**Bacteroides thetaiotaomicron BT_0498 – Calycin-like beta-barrel domain-containing protein**

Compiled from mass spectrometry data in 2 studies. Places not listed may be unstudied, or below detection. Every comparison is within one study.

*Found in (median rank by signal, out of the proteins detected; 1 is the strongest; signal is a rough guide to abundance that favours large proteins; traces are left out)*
  cultured cells; #1100 of 1900 (1 study)

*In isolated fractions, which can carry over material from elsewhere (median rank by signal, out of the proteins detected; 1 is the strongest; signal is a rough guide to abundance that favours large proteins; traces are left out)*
  cultured cells, membranes; #510 of 3200 (1 study)

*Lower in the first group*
  Bacteroides thetaiotaomicron VPI-5482 cultures in minimal medium; egg-white protein vs glucose as sole carbon source: 3.4x (n=3)
  Bacteroides thetaiotaomicron VPI-5482 cultures in minimal medium; soy protein vs glucose as sole carbon source: 3.3x (n=3)